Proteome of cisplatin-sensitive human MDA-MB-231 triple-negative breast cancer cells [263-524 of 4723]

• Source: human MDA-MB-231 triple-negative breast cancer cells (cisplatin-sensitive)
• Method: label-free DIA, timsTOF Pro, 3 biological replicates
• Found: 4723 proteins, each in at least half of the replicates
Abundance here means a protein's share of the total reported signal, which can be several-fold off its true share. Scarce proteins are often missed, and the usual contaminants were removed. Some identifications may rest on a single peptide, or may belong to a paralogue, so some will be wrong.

PHB2: 0.073%; HNRNPA3: 0.073%; AHCY: 0.073%; GANAB: 0.072%; GPI: 0.072%; SRM: 0.072%; PDIA4: 0.071%; CCT2: 0.071%; PSMA6: 0.071%; CYCS: 0.071%; C4A: 0.071%; FUS: 0.07%; SAR1A: 0.07%.
RPL32: 0.07%; TMED10: 0.069%; SNCG: 0.069%; CBX3: 0.069%; EIF2S1: 0.068%; CAPZB: 0.068%; HSPA4: 0.067%; DYNLL2: 0.067%; LAMP1: 0.067%; RPS21: 0.067%; SRSF7: 0.067%; GARS1: 0.067%; HADHB: 0.067%.
ALDH2: 0.066%; PSMB4: 0.066%; FKBP3: 0.066%; TAGLN3: 0.065%; ANXA3: 0.065%; GNB2: 0.065%; RUVBL1: 0.065%; ERP29: 0.065%; DLST: 0.065%; KPNB1: 0.064%; SERBP1: 0.064%; ACTN1: 0.064%; PSMA5: 0.063%.
PLEC: 0.063%; LMNB1: 0.063%; EIF1AX: 0.063%; ATP5F1C: 0.062%; CALU: 0.062%; EIF3A: 0.061%; TALDO1: 0.061%; G3BP1: 0.061%; PSPH: 0.06%; SUB1: 0.06%; DDX6: 0.06%; HNRNPF: 0.06%; DLAT: 0.059%.
IDH2: 0.059%; COX5A: 0.059%; S100A10: 0.059%; AK2: 0.058%; CALM1/CALM2/CALM3: 0.058%; EHD1: 0.058%; KHDRBS1: 0.057%; EIF3K: 0.057%; RPL9: 0.057%; EIF3B: 0.057%; GOT1: 0.057%; MANF: 0.057%; HDGF: 0.057%.
VARS1: 0.057%; TMPO: 0.057%; HNRNPM: 0.057%; NAP1L1: 0.057%; RPS23: 0.057%; CRIP1: 0.057%; WDR1: 0.056%; NDUFA4: 0.056%; RBMX: 0.056%; KHSRP: 0.056%; TLN1: 0.056%; MACROH2A1: 0.056%; GSTA5: 0.056%.
EIF2S3: 0.056%; H1-0: 0.056%; EPRS1: 0.055%; HNRNPL: 0.055%; CAPZA2: 0.055%; NARS1: 0.055%; PSMC3: 0.055%; GDI2: 0.055%; EIF2S2: 0.055%; ADGRL2: 0.054%; FLNB: 0.054%; IQGAP1: 0.054%; TARS1: 0.054%.
GSTM1: 0.053%; HNRNPA1: 0.053%; UBE2D3: 0.053%; PPP2CA: 0.053%; EIF3C: 0.053%; CAP1: 0.052%; PPIC: 0.052%; DAD1: 0.052%; LASP1: 0.052%; FKBP2: 0.052%; PSMB6: 0.051%; PARK7: 0.051%; H2AC4/H2AC25/H2AC6: 0.051%.
OXCT1: 0.051%; ATP5PO: 0.051%; CNBP: 0.051%; GOT2: 0.051%; BCAT1: 0.051%; SNRNP70: 0.051%; HDAC1: 0.051%; PSMC2: 0.051%; CCT5: 0.051%; NEDD4: 0.051%; AP2B1: 0.05%; SOD2: 0.05%; MAPK15: 0.05%.
NUTF2: 0.05%; ARPC4: 0.05%; ATP2A2: 0.05%; SDHA: 0.05%; UQCRFS1: 0.05%; TMED9: 0.05%; COPA: 0.049%; TUBB6: 0.049%; IARS1: 0.049%; U2AF1: 0.049%; CHP1: 0.049%; HADHA: 0.049%; DDX3X: 0.049%.
GLO1: 0.049%; SND1: 0.049%; RPS10: 0.048%; SNRPD2: 0.048%; RPL21: 0.048%; SPMAP2L: 0.048%; FLNC: 0.048%; SEPTIN7: 0.048%; ARL6IP5: 0.048%; IPO5: 0.048%; EIF1B/EIF1: 0.048%; TARDBP: 0.048%; EIF3E: 0.048%.
PAICS: 0.048%; VPS35: 0.048%; HYOU1: 0.047%; UBE2L3: 0.047%; FABP4: 0.047%; NOP56: 0.047%; MYBBP1A: 0.047%; LMAN2: 0.047%; ARPC1B: 0.047%; RAB5B: 0.047%; PSMD11: 0.047%; DNAJA2: 0.046%; NUDC: 0.046%.
AP2S1: 0.046%; ADH5: 0.046%; DYNC1H1: 0.046%; ATIC: 0.045%; DARS1: 0.045%; PSMB1: 0.045%; AHSA1: 0.045%; SRI: 0.045%; PPP1CA: 0.045%; TUBB2A: 0.045%; RPS17: 0.045%; NUP93: 0.045%; HSPH1: 0.045%.
USP5: 0.045%; VAT1: 0.045%; PPID: 0.044%; FASN: 0.044%; EIF4H: 0.044%; SULT2B1: 0.044%; PSIP1: 0.044%; ST13: 0.044%; PPP2R1A: 0.044%; BUB3: 0.044%; DUT: 0.043%; NACA: 0.043%; DHX9: 0.043%.
SARNP: 0.043%; MYH10: 0.043%; VCL: 0.043%; IMPDH2: 0.043%; SNRPD3: 0.042%; DDX21: 0.042%; PREP: 0.042%; RBBP4: 0.042%; RPS27L: 0.042%; ELOC: 0.042%; SNU13: 0.042%; G6PD: 0.042%; ATP6V0D1: 0.042%.
CAND1: 0.041%; SSR1: 0.041%; EIF3J: 0.041%; UAP1L1: 0.041%; RUVBL2: 0.041%; OGDH: 0.041%; ALDH18A1: 0.041%; LARS1: 0.041%; CDC42BPA: 0.041%; SERPINB7: 0.041%; STT3A: 0.041%; PSMD5: 0.04%; MTHFD1: 0.04%.
IPO7: 0.04%; HP1BP3: 0.04%; PRDX3: 0.04%; RARS1: 0.04%; AP2M1: 0.04%; PAFAH1B2: 0.04%; PLS3: 0.04%; PAK2: 0.039%; MAP1A: 0.039%; VPS37A: 0.039%; TIMM8A: 0.039%; MRTO4: 0.039%; EIF3L: 0.039%.
ACTR3: 0.039%; DPYSL2: 0.039%; CARS1: 0.039%; LYN: 0.039%; SLC3A2: 0.038%; ELAVL1: 0.038%; EIF4G1: 0.038%; ELOB: 0.038%; MAPK1: 0.038%; RAD23B: 0.038%; PSMD2: 0.038%; EIF3H: 0.038%; RBM39: 0.038%.
CDK1: 0.038%; PSMD6: 0.038%; ALYREF: 0.038%; GART: 0.037%; EIF3G: 0.037%; MYDGF: 0.037%; SKP1: 0.037%; FH: 0.037%; VDAC3: 0.037%; PSMC1: 0.037%; PLIN4: 0.037%; OLA1: 0.037%; NOP2: 0.037%.
ARF5: 0.037%; SNRPB: 0.037%; COX7C: 0.037%; XPO1: 0.037%; SRSF5: 0.037%; ARPC2: 0.036%; ARCN1: 0.036%; TXNDC12: 0.036%; SSB: 0.036%; VAMP3: 0.036%; ATP1A2: 0.036%; ARF4: 0.036%; CSDE1: 0.036%.
NONO: 0.036%; MCM3: 0.036%.